**LPG 18:2**

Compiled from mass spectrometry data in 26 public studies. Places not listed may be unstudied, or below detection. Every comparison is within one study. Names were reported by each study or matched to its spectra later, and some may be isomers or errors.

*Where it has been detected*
* liver (Mus musculus) | 6 studies
* blood plasma (Mus musculus) | 2 studies
* colon (Mus musculus) | 2 studies
* bulb (Allium sativum) | 1 study
* leaf (Arabidopsis thaliana) | 1 study
* root (Arabidopsis thaliana) | 1 study
* liver (Homo sapiens) | 1 study
* blood plasma (Homo sapiens) | 1 study
* tongue (Homo sapiens) | 1 study
* blood serum (Homo sapiens) | 1 study
* blood serum (Homo sapiens with Plasmodium falciparum) | 1 study
* brain organoids (Homo sapiens) | 1 study
* intestinal lumen (Homo sapiens) | 1 study
* stool (Homo sapiens) | 1 study
* feces (Homo sapiens) | 1 study
* Hep3B cells (Homo sapiens) | 1 study
* leaf (Lactuca sativa) | 1 study
* heart (Mus musculus) | 1 study
* adrenal gland (Mus musculus) | 1 study
* brown adipose tissue (Mus musculus) | 1 study
* feces (Mus musculus) | 1 study
* small intestine (Mus musculus) | 1 study
* epididymal adipose tissue (Mus musculus) | 1 study
* cerebral cortex (Mus musculus) | 1 study
* skeletal muscle (Mus musculus) | 1 study
* ear skin (Mus musculus) | 1 study
* Neuro2A cells (Mus musculus) | 1 study
* liver tumor (Mus musculus) | 1 study
* cultured cells (Mycoplasma mycoides) | 1 study
* leaf (Ocimum basilicum) | 1 study
* cultured cells (Trypanosoma brucei brucei) | 1 study

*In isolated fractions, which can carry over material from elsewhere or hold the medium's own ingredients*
* corpus luteum, lipid droplets (Bos taurus) | 1 study

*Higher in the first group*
* MMV688776 (0.5 µM, 5 h) vs DMSO [cultured bloodstream-form Trypanosoma brucei brucei strain 427 cells]: 2.8-fold (n=3)
* MMV688796 (0.5 µM, 5 h) vs DMSO [cultured bloodstream-form Trypanosoma brucei brucei strain 427 cells]: 4.1-fold (n=3)
* MMV688797 (0.5 µM, 5 h) vs DMSO [cultured bloodstream-form Trypanosoma brucei brucei strain 427 cells]: 2.2-fold (n=4)
* MMV688958 (0.5 µM, 5 h) vs DMSO [cultured bloodstream-form Trypanosoma brucei brucei strain 427 cells]: 3.1-fold (n=4)
* Fads2 knockout vs wild type [liver of 8-10 week old male C57BL/6J mice]: 2.3-fold (n=3)
* acute 5% CCl4 vs olive oil control [liver of adult male mice]: 1.9-fold (n=6)

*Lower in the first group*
* Plasmodium falciparum malaria vs before infection [serum of children]: 2.1-fold (n=99)
* colorectal cancer vs healthy controls [human feces]: 2.3-fold (n=30)
* cardiomyocyte-specific Pla2g6 knockout vs wild type, both after transverse aortic constriction [hearts of adult male C57BL/6J mice]: 2-fold (n=5)
* cirrhosis vs normal liver [liver biopsies from human patients]: 1.5-fold (n=20)